## rpsE (Small ribosomal subunit protein uS5) in Gluconacetobacter diazotrophicus

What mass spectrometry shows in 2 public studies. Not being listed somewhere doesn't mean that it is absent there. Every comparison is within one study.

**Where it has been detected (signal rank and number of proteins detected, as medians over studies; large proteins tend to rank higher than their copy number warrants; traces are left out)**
- cultured cells [#58 of 690 (1 study)]

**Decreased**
- Gluconacetobacter diazotrophicus PAL5 cells grown to exponential phase | 2.5 mM CoCl2 vs untreated | 3.9× (n=3)
- Gluconacetobacter diazotrophicus PAL5 cell cultures | 3.5 mM zinc chloride (12 h) vs untreated | 16× (n=3)